Title: DnaJ-1, DnaJ protein homolog 1 in Drosophila melanogaster

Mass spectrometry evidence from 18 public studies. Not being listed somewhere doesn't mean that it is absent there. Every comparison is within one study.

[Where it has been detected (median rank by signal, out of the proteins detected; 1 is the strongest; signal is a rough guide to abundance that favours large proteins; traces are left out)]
testis; rank 200 of 5700 (1 study)
preblastoderm embryo extract; rank 480 of 2500 (1 study)
S2R+ cells; rank 860 of 4200 (1 study)
prepupa; rank 1400 of 6900 (1 study)
head; rank 1200 of 5300 (3 studies, 1100 to 1500)
S2 cells; rank 700 of 1400 (1 study)
S2 cells (Drosophila melanogaster with Cricket paralysis virus); rank 720 of 1400 (1 study)
larva; rank 1600 of 5100 (2 studies, 1300 to 1800)
whole body; rank 1400 of 3100 (3 studies, 1300 to 1800)
embryo; rank 1000 of 1600 (1 study)

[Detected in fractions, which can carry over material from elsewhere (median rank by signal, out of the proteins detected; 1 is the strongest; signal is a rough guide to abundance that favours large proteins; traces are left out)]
L2-4 cells, chromatin; rank 260 of 3400 (1 study)
L2-4 cells, soluble nuclear extract; rank 410 of 3800 (1 study)
L2-4 cells, final pellet; rank 640 of 3300 (1 study)
L2-4 cells, cytoplasm; rank 700 of 3300 (1 study)
L2-4 cells, membranes; rank 920 of 3900 (1 study)
embryo, nucleus; rank 940 of 3600 (1 study)
S2 cells, lipid droplets; rank 1100 of 4100 (1 study)
Kc167 cells, nucleus; rank 990 of 3600 (1 study)

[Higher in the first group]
salm knockdown vs wild type, in indirect flight muscles of adult Drosophila melanogaster: 1.6-fold (n=2)

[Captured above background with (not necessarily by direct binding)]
anti-BRP immunoprecipitation vs IgG control, in immunoprecipitates from synaptosome preparations of adult Drosophila melanogaster heads: 8.7-fold (n=4)

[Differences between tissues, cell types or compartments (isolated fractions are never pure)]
jump muscle vs flight muscle, in Drosophila melanogaster: 1.3-fold lower (n=2)